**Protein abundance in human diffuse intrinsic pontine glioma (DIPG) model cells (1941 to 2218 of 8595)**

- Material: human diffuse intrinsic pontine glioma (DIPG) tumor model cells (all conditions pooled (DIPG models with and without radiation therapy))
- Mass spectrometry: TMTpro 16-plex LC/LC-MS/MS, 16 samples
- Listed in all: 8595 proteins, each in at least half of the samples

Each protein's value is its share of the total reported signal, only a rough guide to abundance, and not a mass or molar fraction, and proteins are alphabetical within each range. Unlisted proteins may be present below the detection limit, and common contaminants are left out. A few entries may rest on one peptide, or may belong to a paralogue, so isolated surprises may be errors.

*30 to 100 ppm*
Tyrosine-protein kinase receptor (A0A075EKM8); Abl interactor 1 (ABI1); Complex I assembly factor ACAD9, mitochondrial (ACAD9); Acyl-coenzyme A thioesterase 1 (ACOT1); Alpha-adducin (ADD1); Gamma-adducin (ADD3); ATPase family gene 2 protein homolog A (AFG2A); Alkyldihydroxyacetonephosphate synthase, peroxisomal (AGPS); S-adenosylhomocysteine hydrolase-like protein 1 (AHCYL1); Annexin A11 (ANXA11); AP-3 complex subunit sigma-1 (AP3S1); ADP-ribosylation factor GTPase-activating protein 2 (ARFGAP2); Activating signal cointegrator 1 complex subunit 3 (ASCC3); Aspartyl/asparaginyl beta-hydroxylase (ASPH); Ubiquitin-like-conjugating enzyme ATG3 (ATG3); V-type proton ATPase subunit d 1 (ATP6V0D1); V-type proton ATPase subunit G 1 (ATP6V1G1); All-trans retinoic acid-induced differentiation factor (ATRAID); cDNA FLJ51007, highly similar to DnaJ homolog subfamily B member 6 (B4DNN5); cDNA FLJ57033, highly similar to Antigen peptide transporter 2 (B4DS72).
cDNA FLJ56285, highly similar to ADP-ribosylation factor-like protein 8B (B4E1J8); cDNA FLJ57430, highly similar to DNA-directed RNA polymerase II 33 kDa polypeptide (B7Z6D1); BolA-like protein 2 (BOLA2); BolA-like protein 3 (BOLA3); Serine hydrolase BPHL (BPHL); Bystin (BYSL); Ester hydrolase C11orf54 (C11orf54); Carbonic anhydrase 2 (CA2); Histone-arginine methyltransferase CARM1 (CARM1); E3 ubiquitin-protein ligase CBL (CBL); Coiled-coil domain-containing protein 50 (CCDC50); Coiled-coil domain-containing protein 6 (CCDC6); Cyclin-A2 (CCNA2); Copper chaperone for superoxide dismutase (CCS); Parafibromin (CDC73); CUGBP Elav-like family member 2 (CELF2); Ceramide synthase 2 (CERS2); Chromodomain-helicase-DNA-binding protein 7 (CHD7); Charged multivesicular body protein 5 (CHMP5); Mitochondrial disaggregase (CLPB).
UMP-CMP kinase (CMPK1); CCR4-NOT transcription complex subunit 1 (CNOT1); COMMD3-BMI1 readthrough (COMMD3-BMI1); Coronin-1A (CORO1A); Coronin-7 (CORO7); Carboxypeptidase D (CPD); Cleavage and polyadenylation specificity factor subunit 1 (CPSF1); Cysteine-rich protein 2 (CRIP2); Tyrosine-protein kinase CSK (CSK); Casein kinase I isoform alpha (CSNK1A1); Beta-catenin-like protein 1 (CTNNBL1); CTP synthase 1 (CTPS1); Lanosterol 14-alpha demethylase (CYP51A1); CYFIP-related Rac1 interactor A (CYRIA); Deoxycytidine kinase (DCK); Neuronal migration protein doublecortin (DCX); Probable ATP-dependent RNA helicase DDX56 (DDX56); Diablo IAP-binding mitochondrial protein (DIABLO); Exosome complex exonuclease RRP44 (DIS3); DnaJ homolog subfamily C member 10 (DNAJC10).
Dolichol-phosphate mannosyltransferase subunit 3 (DPM3); Dipeptidyl peptidase 2 (DPP7); Probable C-mannosyltransferase DPY19L1 (DPY19L1); Developmentally-regulated GTP-binding protein 2 (DRG2); Etoposide-induced protein 2.4 homolog (EI24); Translation initiation factor eIF2B subunit alpha (EIF2B1); Eukaryotic translation initiation factor 3 subunit E (EIF3E); Ribosomal RNA small subunit methyltransferase NEP1 (EMG1); Epsin-2 (EPN2); Epidermal growth factor receptor substrate 15-like 1 (EPS15L1); ERC protein 2 (ERC2); Endoplasmic reticulum-Golgi intermediate compartment protein 3 (ERGIC3); Exosome complex component 10 (EXOSC10); Exosome complex component RRP4 (EXOSC2); Exosome complex component RRP40 (EXOSC3); Acyl-CoA 6-desaturase (FADS2); Oxaloacetate tautomerase FAHD2A, mitochondrial (FAHD2A); Protein FAM50A (FAM50A); FERM, ARHGEF and pleckstrin domain-containing protein 1 (FARP1); Peptidyl-prolyl cis-trans isomerase FKBP5 (FKBP5).
FLJ00144 protein (FLJ00144); Forkhead box protein K1 (FOXK1); Tyrosine-protein kinase Fyn (FYN); Gamma-aminobutyric acid receptor-associated protein-like 1 (GABARAPL1); H/ACA ribonucleoprotein complex subunit 1 (GAR1); Transcriptional repressor p66-beta (GATAD2B); Lysosomal acid glucosylceramidase (GBA1); Gem-associated protein 5 (GEMIN5); Gamma-glutamylcyclotransferase (GGCT); ARF GTPase-activating protein GIT1 (GIT1); ARF GTPase-activating protein GIT2 (GIT2); Mannose-1-phosphate guanylyltransferase regulatory subunit alpha (GMPPA); Guanine nucleotide-binding protein-like 1 (GNL1); Golgi membrane protein 1 (GOLM1); COP9 signalosome complex subunit 1 (GPS1); Glutamate-rich WD repeat-containing protein 1 (GRWD1); Transcription initiation factor IIA subunit 1 (GTF2A1); General transcription factor 3C polypeptide 1 (GTF3C1); General transcription factor 3C polypeptide 4 (GTF3C4); HEAT repeat-containing protein 1 (HEATR1).
Hepatocyte growth factor-regulated tyrosine kinase substrate (HGS); 3-hydroxyisobutyrate dehydrogenase, mitochondrial (HIBADH); High mobility group protein 20A (HMG20A); High mobility group protein B3 (HMGB3); Heme oxygenase 2 (HMOX2); GTPase HRas (HRAS); Hydroxysteroid dehydrogenase-like protein 2 (HSDL2); Intercellular adhesion molecule 5 (ICAM5); Insulin-like growth factor-binding protein 7 (IGFBP7); Scaffold protein ILK (ILK); Insulin (INS); Probable E3 ubiquitin-protein ligase IRF2BPL (IRF2BPL); Interferon regulatory factor 3 (IRF3); Lysine-specific demethylase 3B (KDM3B); Uncharacterized protein KIAA1143 (KIAA1143); Kinesin-like protein KIF11 (KIF11); GTPase KRas (KRAS); Laminin subunit beta-1 (LAMB1); Lysocardiolipin acyltransferase 1 (LCLAT1); Lethal(2) giant larvae protein homolog 1 (LLGL1).
Luc7-like protein 3 (LUC7L3); Microtubule-associated protein RP/EB family member 3 (MAPRE3); Mapk-regulated corepressor-interacting protein 1 (MCRIP1); Malignant T-cell-amplified sequence 1 (MCTS1); Enoyl-[acyl-carrier-protein] reductase, mitochondrial (MECR); ATPase MORC2 (MORC2); Helicase MOV-10 (MOV10); 3-mercaptopyruvate sulfurtransferase (MPST); C-type mannose receptor 2 (MRC2); Large ribosomal subunit protein bL21m (MRPL21); Large ribosomal subunit protein uL3m (MRPL3); Large ribosomal subunit protein bL34m (MRPL34); Large ribosomal subunit protein mL38 (MRPL38); Small ribosomal subunit protein mS23 (MRPS23); Protein LYRIC (MTDH); Serine/threonine-protein kinase mTOR (MTOR); Poly(A) RNA polymerase, mitochondrial (MTPAP); Matrix-remodeling-associated protein 7 (MXRA7); Myosin light chain 6B (MYL6B); Unconventional myosin-VI (MYO6).
N-alpha-acetyltransferase 50 (NAA50); NEDD8-activating enzyme E1 regulatory subunit (NAE1); Condensin complex subunit 2 (NCAPH); NADH dehydrogenase [ubiquinone] flavoprotein 1, mitochondrial (NDUFV1); Negative elongation factor E (NELFE); NIF3-like protein 1 (NIF3L1); 28S rRNA (cytosine(4447)-C(5))-methyltransferase (NOP2); Neurogranin (NRGN); Nuclear pore complex protein Nup133 (NUP133); Nuclear pore complex protein Nup50 (NUP50); Nuclear RNA export factor 1 (NXF1); Serine/threonine-protein kinase PAK 3 (PAK3); Bifunctional 3'-phosphoadenosine 5'-phosphosulfate synthase 2 (PAPSS2); Protein PAXX (PAXX); Protein RRP5 homolog (PDCD11); 2',5'-phosphodiesterase 12 (PDE12); Pyruvate dehydrogenase protein X component, mitochondrial (PDHX); Peptidyl-prolyl cis-trans isomerase NIMA-interacting 4 (PIN4); Phosphatidylinositol 5-phosphate 4-kinase type-2 alpha (PIP4K2A); Pirin (PIR).
Phosphatidylinositol transfer protein alpha isoform (PITPNA); Phosphatidylinositol transfer protein beta isoform (PITPNB); Serine/threonine-protein kinase N1 (PKN1); Serine/threonine-protein kinase N2 (PKN2); Serine/threonine-protein kinase PLK1 (PLK1); Plexin-B2 (PLXNB2); Protein PML (PML); Polyribonucleotide nucleotidyltransferase 1, mitochondrial (PNPT1); Peptide-O-fucosyltransferase (POFUT2); DNA-directed RNA polymerase II subunit RPB3 (POLR2C); DNA-directed RNA polymerases I, II, and III subunit RPABC3 (POLR2H); Peptidyl-prolyl cis-trans isomerase H (PPIH); Peptidyl-prolyl cis-trans isomerase-like 3 (PPIL3); Protein phosphatase 1A (PPM1A); Protein phosphatase inhibitor 2 (PPP1R2); Serine/threonine-protein phosphatase 2B catalytic subunit beta isoform (PPP3CB); Serine/threonine-protein phosphatase 2B catalytic subunit gamma isoform (PPP3CC); Calcineurin subunit B type 1 (PPP3R1); Serine/threonine-protein phosphatase 6 catalytic subunit (PPP6C); Serine/threonine-protein phosphatase 6 regulatory subunit 3 (PPP6R3).
Palmitoyl-protein thioesterase 1 (PPT1); Protein PRRC2A (PRRC2A); Prostaglandin F2 receptor negative regulator (PTGFRN); Focal adhesion kinase 1 (PTK2); Pseudouridylate synthase 1 homolog (PUS1); Periodic tryptophan protein 1 homolog (PWP1); Pyrroline-5-carboxylate reductase 1, mitochondrial (PYCR1); cDNA FLJ26613 fis, clone MPB05565, highly similar to Serine/threonine protein phosphatase 2A, 55 kDa regulatory subunit B, alpha isoform (Q6ZP32); Ras-related protein Rab-18 (RAB18); Ras-related protein Rap-1A (RAP1A); Rap1 GTPase-GDP dissociation stimulator 1 (RAP1GDS1); Ribonucleoprotein PTB-binding 1 (RAVER1); RNA-binding protein 33 (RBM33); RBM33_155534761_371aa; Reticulocalbin-3 (RCN3); Protein RER1 (RER1); Rho-related GTP-binding protein RhoG (RHOG); Regulating synaptic membrane exocytosis protein 2 (RIMS2); E3 ubiquitin-protein ligase BRE1A (RNF20); U3 small nucleolar RNA-interacting protein 2 (RRP9).
RNA polymerase-associated protein RTF1 homolog (RTF1); U4/U6.U5 tri-snRNP-associated protein 1 (SART1); Succinate dehydrogenase assembly factor 4, mitochondrial (SDHAF4); Protein SEC13 homolog (SEC13); Protein transport protein Sec24D (SEC24D); Protein transport protein Sec61 subunit beta (SEC61B); Selenoprotein H (SELENOH); Septin-4 (SEPTIN4); Septin-5 (SEPTIN5); Vesicle transport protein SFT2B (SFT2D2); Endophilin-B2 (SH3GLB2); SH3 domain-containing kinase-binding protein 1 (SH3KBP1); Superkiller complex protein 3 (SKIC3); Mitochondrial glutamate carrier 2 (SLC25A18); Mitochondrial glutamate carrier 1 (SLC25A22); STE20-like serine/threonine-protein kinase (SLK); SAFB-like transcription modulator (SLTM); Stromal membrane-associated protein 2 (SMAP2); Structural maintenance of chromosomes flexible hinge domain-containing protein 1 (SMCHD1); WD40 repeat-containing protein SMU1 (SMU1).
Alpha-synuclein (SNCA); SPATS2-like protein (SPATS2L); Signal recognition particle subunit SRP54 (SRP54); Signal recognition particle 9 kDa protein (SRP9); SRSF protein kinase 1 (SRPK1); Signal recognition particle receptor subunit alpha (SRPRA); Serine/arginine-rich splicing factor 11 (SRSF11); Signal transducing adapter molecule 1 (STAM); Signal transducer and activator of transcription 5B (STAT5B); Serine/threonine-protein kinase 24 (STK24); Syntaxin-binding protein 3 (STXBP3); Switch-associated protein 70 (SWAP70); SYNM_99646175_1308aa; Antigen peptide transporter 2 (TAP2); Tuftelin-interacting protein 11 (TFIP11); Cytotoxic granule associated RNA binding protein TIA1 (TIA1); Fructose-2,6-bisphosphatase TIGAR (TIGAR); Transmembrane 9 superfamily member 2 (TM9SF2); Transmembrane emp24 domain-containing protein 4 (TMED4); Transmembrane protein 214 (TMEM214).
TMEM214_27255874_692aa; Transmembrane protein 245 (TMEM245); Transmembrane protein 43 (TMEM43); Proton-transporting V-type ATPase complex assembly regulator TMEM9 (TMEM9); Tropomodulin-1 (TMOD1); Tropomodulin-3 (TMOD3); Tenascin (TNC); Transportin-3 (TNPO3); Tripeptidyl-peptidase 2 (TPP2); TNF receptor-associated factor 4 (TRAF4); tRNA methyltransferase 10 homolog C (TRMT10C); Elongation factor Ts, mitochondrial (TSFM); Pre-rRNA-processing protein TSR1 homolog (TSR1); Tubulin--tyrosine ligase-like protein 12 (TTLL12); Thymidylate synthase (TYMS); NEDD8-activating enzyme E1 catalytic subunit (UBA3); Ubiquitin-conjugating enzyme E2 C (UBE2C); Ubiquitin-conjugating enzyme E2 G1 (UBE2G1); (E3-independent) E2 ubiquitin-conjugating enzyme (UBE2O); Ubiquilin-1 (UBQLN1).
UBX domain-containing protein 4 (UBXN4); Ubiquitin carboxyl-terminal hydrolase 15 (USP15); Ubiquitin carboxyl-terminal hydrolase 39 (USP39); Vacuolar protein sorting-associated protein 33A (VPS33A); Vacuolar protein sorting-associated protein 4B (VPS4B); Serine/threonine-protein kinase VRK1 (VRK1); WW domain-binding protein 11 (WBP11); WD repeat-containing protein 87 (WDR87); Serine/threonine-protein kinase WNK1 (WNK1); Pre-mRNA-splicing factor SYF1 (XAB2); ATP-dependent zinc metalloprotease YME1L1 (YME1L1); YTH domain-containing protein 1 (YTHDC1); YTHDC1_69215569_760aa; YTH domain-containing family protein 1 (YTHDF1); YTH domain-containing family protein 2 (YTHDF2); YTH domain-containing family protein 3 (YTHDF3); Zinc finger protein 638 (ZNF638); Protein ZNRD2 (ZNRD2).